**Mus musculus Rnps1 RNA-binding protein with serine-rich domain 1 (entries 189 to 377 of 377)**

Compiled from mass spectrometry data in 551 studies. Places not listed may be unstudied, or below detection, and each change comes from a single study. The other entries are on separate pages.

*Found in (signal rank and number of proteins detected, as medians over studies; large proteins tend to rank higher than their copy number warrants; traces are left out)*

• lymph node T cells | rank 2500 of 7000 (1 study)
• glomeruli | rank 2900 of 9700 (1 study)
• 3T3-L1 adipocytes | rank 1600 of 3000 (1 study)
• hippocampal CA pyramidal cell layer | rank 1900 of 3800 (1 study)
• bone marrow monocytes | rank 2000 of 4100 (1 study)
• prostate | rank 1700 of 3100 (2 studies, 1600 to 1800)
• muscle satellite cells | rank 1600 of 2700 (1 study)
• embryonic cerebral cortex | rank 2400 of 6200 (2 studies, 2100 to 2700)
• hippocampal neurons | rank 2700 of 7300 (2 studies, 2100 to 3200)
• liver | rank 2300 of 5400 (58 studies, middle half 1700 to 2800)
• heart | rank 2300 of 5200 (8 studies, middle half 1900 to 2400)
• pericytes | rank 2300 of 5000 (1 study)
• skin fibroblasts | rank 2300 of 5400 (1 study)
• oocytes | rank 2200 of 4800 (2 studies, 1800 to 2600)
• adipose tissue | rank 2600 of 6500 (1 study)
• oocytes and preimplantation embryos | rank 1700 of 2600 (1 study)
• spinal cord neural stem cells | rank 2400 of 5400 (1 study)
• bEnd.3 cells | rank 2400 of 5300 (2 studies, 2000 to 2800)
• late 2-cell embryo | rank 2400 of 5200 (2 studies, 2200 to 2600)
• cerebral cortex | rank 2700 of 6500 (10 studies, middle half 1900 to 2900)
• MII oocytes | rank 2400 of 5200 (2 studies, 2000 to 2800)
• tibialis anterior muscle | rank 1800 of 3000 (1 study)
• tendon | rank 2000 of 3600 (1 study)
• back skin | rank 2000 of 3600 (1 study)
• right ventricle | rank 2400 of 4900 (1 study)
• forebrain | rank 3000 of 7600 (1 study)
• soleus muscle | rank 2300 of 4600 (2 studies, 1900 to 2700)
• gastric epithelial cells | rank 2300 of 4400 (1 study)
• calvaria | rank 2300 of 4600 (1 study)
• lung fibroblasts | rank 2900 of 7100 (1 study)
• mixed forebrain culture | rank 2000 of 3300 (1 study)
• alveolar macrophages | rank 2200 of 4000 (1 study)
• heart left ventricle | rank 1900 of 2900 (1 study)
• iKras PDAC cells | rank 2600 of 5100 (1 study)
• cortical neurons (Mus musculus with West Nile virus) | rank 2500 of 4800 (1 study)
• preosteoclasts | rank 2700 of 5600 (1 study)
• colon epithelial cells | rank 2700 of 5800 (4 studies, 1600 to 4000)
• brain | rank 2800 of 6000 (23 studies, middle half 1900 to 3300)
• embryo head | rank 3100 of 7400 (1 study)
• mesangial cells | rank 2100 of 3500 (1 study)
• glomerular endothelial cells | rank 2300 of 4000 (1 study)
• B cells | rank 3000 of 6800 (2 studies, 1200 to 4800)
• striatum | rank 2700 of 5100 (5 studies, 1800 to 3000)
• B16 cells | rank 2800 of 5600 (1 study)
• aorta | rank 2600 of 4800 (1 study)
• late 1-cell embryo | rank 2700 of 5200 (2 studies, 2500 to 3000)
• forepaw | rank 2200 of 3500 (1 study)
• ML-1 cells | rank 3200 of 7000 (1 study)
• hippocampus | rank 2900 of 5700 (18 studies, middle half 1700 to 3100)
• sublingual gland | rank 2400 of 3900 (1 study)
• kidney | rank 3000 of 5900 (17 studies, middle half 1800 to 3200)
• alveolar type 2 cells | rank 2400 of 3700 (1 study)
• cortex | rank 2600 of 4200 (1 study)
• diaphragm | rank 3100 of 6100 (1 study)
• colon (Mus musculus with Citrobacter rodentium) | rank 2700 of 4700 (1 study)
• spinal cord | rank 2900 of 5300 (2 studies, 1800 to 4000)
• kidney tubules | rank 3100 of 6100 (2 studies, 2900 to 3300)
• liver sinusoidal endothelial cells | rank 3200 of 6500 (1 study)
• ileum | rank 3200 of 6100 (1 study)
• subcutaneous white adipose tissue | rank 3200 of 6100 (3 studies, 1400 to 3800)
• peritoneal mast cells | rank 2800 of 4700 (1 study)
• nucleus accumbens | rank 3000 of 5400 (1 study)
• podocytes | rank 3100 of 5500 (2 studies, 2300 to 3800)
• cardiomyocytes | rank 3200 of 5800 (2 studies)
• left ventricle | rank 3000 of 5100 (2 studies, 2500 to 3500)
• B16-F10 cells | rank 3700 of 7400 (1 study)
• prefrontal cortex | rank 3200 of 5600 (2 studies, 3200 to 3300)
• Th2 cells | rank 3700 of 7200 (2 studies, 3300 to 4000)
• cortico-hippocampal neurons | rank 2700 of 4000 (1 study)
• brainstem | rank 3100 of 5000 (2 studies, 1800 to 4400)
• distal colon | rank 3400 of 6000 (1 study)
• proximal colon | rank 3400 of 5900 (1 study)
• hypothalamus | rank 3700 of 6700 (4 studies, 3300 to 3800)
• bone marrow inflammatory monocytes | rank 3900 of 6700 (1 study)
• hippocampal graft (Homo sapiens with Mus musculus) | rank 4200 of 7600 (1 study)
• thalamus | rank 4700 of 8800 (1 study)
• colon epithelium (Mus musculus with Citrobacter rodentium) | rank 4000 of 6300 (1 study)

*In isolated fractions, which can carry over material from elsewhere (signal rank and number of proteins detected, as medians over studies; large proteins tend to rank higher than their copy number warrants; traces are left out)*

• liver, nucleus | rank 85 of 2800 (1 study)
• liver, pericentric heterochromatin | rank 81 of 2100 (1 study)
• pluripotent stem cells, chromatin | rank 150 of 5600 (1 study)
• brain, nucleus | rank 120 of 3100 (1 study)
• pachytene/diplotene/diakinesis spermatocytes, chromatin | rank 120 of 2000 (1 study)
• brain, pericentric heterochromatin | rank 170 of 2800 (1 study)
• embryonic stem cells, chromatin | rank 200 of 3400 (6 studies, 69 to 490)
• embryonic fibroblasts, chromatin gradient fraction 2 | rank 180 of 1900 (1 study)
• hepatic stellate cells, membranes | rank 270 of 3900 (1 study)
• mesothelial cells, membranes | rank 370 of 6000 (1 study)
• embryonic stem cells, nucleus | rank 330 of 4200 (3 studies, 320 to 760)
• leptotene/zygotene spermatocytes, chromatin | rank 210 of 1700 (1 study)
• early differentiated embryonic stem cells, chromatin | rank 340 of 4200 (1 study)
• Neuro-2a cells, insoluble fraction | rank 150 of 800 (1 study)
• brain, RNA-bound proteins (XRNAX) | rank 140 of 670 (1 study)
• C2C12 cells, nucleus | rank 460 of 5800 (1 study)
• epiblast stem cells, chromatin | rank 390 of 4000 (1 study)
• small intestinal epithelial cells, membranes | rank 520 of 6400 (1 study)
• embryonic fibroblasts, chromatin gradient fraction 3 | rank 210 of 990 (1 study)
• forebrain excitatory neurons, nucleus | rank 320 of 2100 (1 study)
• embryonic fibroblasts, chromatin gradient fraction 4 | rank 350 of 1900 (1 study)
• iKras PDAC cells, RNA-bound proteins (OOPS interface) | rank 420 of 2200 (1 study)
• embryonic stem cells, nuclear extract | rank 550 of 3200 (2 studies, 460 to 640)
• kidney, nuclear extract | rank 860 of 7200 (1 study)
• brain microvessels, microvascular fragments | rank 1000 of 9100 (1 study)
• stem cells, chromatin | rank 760 of 4300 (1 study)
• bone marrow, membranes | rank 1200 of 8500 (1 study)
• bone marrow, cytoplasm | rank 1100 of 7300 (1 study)
• embryonic stem cells, mitotic chromosomes | rank 770 of 3100 (1 study)
• retina outer nuclear layer, outer nuclear layer | rank 780 of 3200 (1 study)
• cortical neuron soma, soma | rank 1300 of 5800 (1 study)
• T-cell blasts, T-cell immunological synaptosomes | rank 990 of 3300 (1 study)
• small intestinal epithelial cells, cytosol | rank 1300 of 4900 (1 study)
• mesothelial cells, cytosol | rank 1200 of 4200 (1 study)
• liver, nuclear extract | rank 1600 of 6500 (1 study)
• lung, nuclear extract | rank 2200 of 7400 (1 study)

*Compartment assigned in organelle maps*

• nucleus, non-chromatin | E14TG2a cells
• nucleus | RAW264.7 cells

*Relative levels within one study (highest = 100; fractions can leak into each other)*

• blastocyst 100, morula 54, 8-cell embryo 53, late 2-cell embryo 49, down to late 1-cell embryo 34
• microglia 100, cultured microglia 51, BV-2 cells 36
• brain 100, kidney 70, liver 47
• small intestine 100, spleen 70, large intestine 69, bone marrow 66, down to skeletal muscle 23
• dorsal root ganglion 100, paw skin 83, dorsal spinal cord 51, sciatic nerve 40
• fractions of neural stem cells: nucleus 100, whole 21, cytosol 14
• cerebellum 100, olfactory bulb 63, hippocampus 49, septum 48, down to striatum 43
• fractions of 4T1 cells: small extracellular vesicles 100, 2800 g pellet 43, large extracellular vesicles 19, blebbisomes 12

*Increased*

• mouse embryonic fibroblasts and early iPSC colonies during reprogramming with Yamanaka factors | CYLD-deficient vs wild-type, day 3 of reprogramming | 1.6x (n=3)
• mouse embryonic fibroblasts and early iPSC colonies during reprogramming with Yamanaka factors | CYLD-deficient vs wild-type, day 4 of reprogramming | 1.9x (n=3)
• mouse embryonic fibroblasts and early iPSC colonies during reprogramming with Yamanaka factors | day 3 vs day 0 of reprogramming, wild-type | 1.7x (n=3)
• epiblast-like cells differentiated for 48 h from mouse J1 embryonic stem cells vs naive mouse J1 embryonic stem cells cultured in 2i/LIF | epiblast-like cells (48 h differentiation) vs naive embryonic stem cells, both wild type | 1.7x (n=3)
• kidney of adult mice | unilateral ureteral obstruction vs sham operation | 3.3x (n=5)
• kidney of mice with hepatocyte-specific Uox deletion and control mice | liver-specific Uox knockout vs control | 1.5x (n=6)
• cultured primary mouse mast cells | IL-4 vs untreated | 2x (n=4)
• cultured primary mouse mast cells | IgE and IL-4 vs untreated | 2.7x (n=4)
• cultured primary mouse mast cells | IL-4 and IL-33 vs untreated | 1.9x (n=4)
• sciatic nerve of 4-week-old male mice | spared nerve injury vs sham surgery, 14 days after | 1.5x (n=6)
• sorted male germ cells from mouse testis | early pachytene vs zygotene spermatocytes | 1.5x (n=3)
• sorted male germ cells from mouse testis | early diplotene vs late pachytene spermatocytes | 1.6x (n=3)

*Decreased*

• single pre-implantation mouse embryos | FOXO inhibitor vs none, both under mTOR inhibitor for 5 days | 1.6x (n=4)
• brain of C57BL/6J mice | 4 weeks vs 1 week of age | 1.7x (n=9)
• cultured Kras-driven mouse cancer cells (PMXS vector control line) | 24 h starvation vs untreated | 1.8x (n=3)
• mouse EPP2 pancreatic cancer cells with doxycycline-induced Cas9 | Ctu1 knockout vs control, both with 50 nM rapamycin | 1.8x (n=5)
• mouse EPP2 pancreatic cancer cells with doxycycline-induced Cas9 | Elp3 knockout vs control, both with 50 nM rapamycin | 2x (n=5)
• mouse EPP2 pancreatic cancer cells with doxycycline-induced Cas9 | 50 nM rapamycin (40 h) vs DMSO in Ctu1 knockout cells | 1.8x (n=5)
• mouse EPP2 pancreatic cancer cells with doxycycline-induced Cas9 | 50 nM rapamycin (40 h) vs DMSO in Elp3 knockout cells | 1.8x (n=5)
• mouse embryonic stem cell-derived gastruloids | 48 h vs 0 h | 1.8x (n=3)
• neutrophils differentiated from mouse Hoxb8 cells for 4 days vs mouse Hoxb8 cell-derived progenitors, before differentiation | day 4 neutrophils vs day 0 progenitors, control cells | 1.7x (n=3)
• kidney of C57BL/6J mice | 4 weeks vs 1 week of age | 1.7x (n=10)
• liver of mice | CDAHFD vs regular chow | 1.5x (n=6)
• oocytes isolated from mouse ovaries | postnatal day 15 vs day 10 | 2.2x (n=6)
• pancreatic islets of female mice | beta-cell Vps41 knockout vs floxed control | 1.7x (n=3)
• mouse RAW264.7 macrophage cell line | IL-4 (48 h) vs untreated | 3.3x (n=3, technical repeats)

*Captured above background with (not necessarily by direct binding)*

• RNA-bound peptides from brain cells of 12-week-old wild-type and R6/2 Huntington's disease model mice | UV cross-linked vs non-cross-linked, wild type | 26x (n=5)
• RNA-bound peptides from brain cells of 12-week-old wild-type and R6/2 Huntington's disease model mice | UV cross-linked vs non-cross-linked, R6/2 model | 11x (n=5)
• anti-GFP pull-downs from mouse CAD cells | IRSp53-GFP pull-down vs GFP alone, both untreated | quantified only in IRSp53 untreated (n=5)
• anti-ID4 pull-downs from mouse Comma-Dβ mammary epithelial cells vs anti-IgG pull-downs from mouse Comma-Dβ mammary epithelial cells | ID4 pull-down vs IgG control | 5.3x (n=6)
• streptavidin pull-downs of EdU-labelled DNA-bound proteins from murine polyomavirus-infected C57 mouse embryonic fibroblasts | EdU pulse-chase (2 h) vs DMSO control with 2 h chase | quantified only in Chase EdU (n=5)
• ChIP pull-downs of crosslinked chromatin from mouse R1E embryonic stem cells | TRF2 ChIP vs IgG ChIP | 4x (n=4)
• anti-mAID pull-downs from nuclear extracts of mouse embryonic stem cells with endogenous BRD2-mAID-V5 | BRD2 (anti-mAID) pull-down vs IgG control | 3.8x (n=3)
• anti-KLF5 and control IgG immunoprecipitations from mouse E14 embryonic stem cells | KLF5 antibody pull-down vs IgG control | 8.6x (n=3)
• ChIP pull-downs of crosslinked chromatin from mouse liver | TRF2 ChIP vs IgG ChIP | 19x (n=4)
• anti-pSer2-RNAPII immunoprecipitates from mouse embryonic fibroblasts vs anti-IgG control immunoprecipitates from mouse embryonic fibroblasts | pSer2-RNAPII pull-down vs IgG control | quantified only in pSer2-RNAPII IP (n=3)
• RIME antibody pull-downs from mouse Neuro-2a cells | anti-ARGLU1 pull-down vs IgG, both vehicle-treated | 51x (n=2)
• RIME antibody pull-downs from mouse Neuro-2a cells | anti-ARGLU1 pull-down vs IgG, both dexamethasone-treated | 39x (n=2)
• streptavidin pull-downs from mouse N2a cells stably expressing myc-APEX2-CCNF | APEX2-CCNF biotinylation with biotin-phenol vs without biotin-phenol | quantified only in with biotin-phenol (n=3)
• anti-CHD1 pull-downs of crosslinked chromatin from mouse prostate adenocarcinoma epithelial cells vs anti-IgG pull-downs of crosslinked chromatin from mouse prostate adenocarcinoma epithelial cells | CHD1 antibody pull-down vs IgG control pull-down | 3.7x (n=2)
• anti-FLAG pull-downs from culture supernatant of mouse SIM-A9 microglial cells with doxycycline-induced HMGB1 expression | p3xFlag-HMGB1 pull-down vs non-tagged HMGB1 control, both LPS-treated | 2.3x (n=3)
• anti-KLF5 and control IgG immunoprecipitations from mouse trophoblast stem cells | KLF5 antibody pull-down vs IgG control | 6.3x (n=3)

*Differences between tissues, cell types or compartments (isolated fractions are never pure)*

• Mus musculus | brain capillary fraction vs whole brain lysate | 2.6x higher (n=4)
• Mus musculus | isolated brain endothelial cells vs full brain tissue | 2.7x higher (n=4)
• Mus musculus | cerebellum vs frontal cortex | 2.1x higher (n=8)
• Mus musculus | GFP-positive interneurons vs GFP-negative cells, both sham | 1.5x higher (n=6)
• Mus musculus | dentate gyrus granule cells vs CA pyramidal cells | 2.2x higher (n=2)
• Mus musculus | dorsal spinal cord vs dorsal root ganglia | 1.9x lower (n=6)
• fractions of E14 mouse embryonic stem cells | nuclear extract vs cytosolic fraction | 5.5x higher (n=2)
• Mus musculus | kidney vs brain | 1.5x higher (n=2)
• Mus musculus | kidney vs brain | 1.5x lower (n=2)
• Mus musculus nuclear extract | kidney vs liver, ZT4 | 2.4x higher (n=3)
• Mus musculus | liver vs brain | 2.1x lower (n=2)
• Mus musculus nuclear extract | lung vs liver, ZT7 | 2.2x lower (n=3)
• mouse neural stem cells | nucleus vs whole cell input | 4.8x higher (n=4)
• mouse neural stem cells | nucleus vs cytosol | 6.8x higher (n=4)
• Mus musculus | outer nuclear layer vs photoreceptor segments, in control mice | 14x higher (n=6)
• Mus musculus T-cell blasts | TIS vs parental cell lysate | 1.9x higher (n=3)
• Mus musculus T-cell blasts | exosomes vs parental cell lysate | 1.9x higher (n=3)
• Mus musculus T-cell blasts | TIS vs parental cell lysate | 2.1x higher (n=3)
• Mus musculus T-cell blasts | exosomes vs parental cell lysate | 1.8x higher (n=3)

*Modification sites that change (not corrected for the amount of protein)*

• S120 phosphorylation (Q99M28): mouse Ba/F3 pro-B cells expressing JAK2 | JAK2 V617F vs wild-type JAK2, both untreated | quantified only in V617F untreated (n=4)
• S125 phosphorylation (Q99M28): mouse Ba/F3 pro-B cells expressing JAK2 V617F | Ybx1 shRNA knockdown vs non-targeting shRNA | 2.1x higher (n=4)
• S155 and/or S157 phosphorylation (Q99M28): quiescent primary lung fibroblasts from mice, grown to confluence in culture | 450 mOsm/l medium vs 350 mOsm/l control, both at 37 °C | 1.5x higher (n=2)
• S27 phosphorylation (Q99M28): hippocampus of adult male C57BL/6N mice | pilocarpine-induced status epilepticus vs mock treatment, both 4 h after, diazepam given to both | 1.6x lower (n=4)
• S4 phosphorylation (Q15287): Erk1-knockout, Erk2-null mouse embryonic stem cells expressing analogue-sensitive Erk2 Q103A and inducible cRAF-ErT2 | 4OHT induction of cRAF-ErT2 (2 h) vs non-induced, both with DMSO | 1.8x higher (n=3)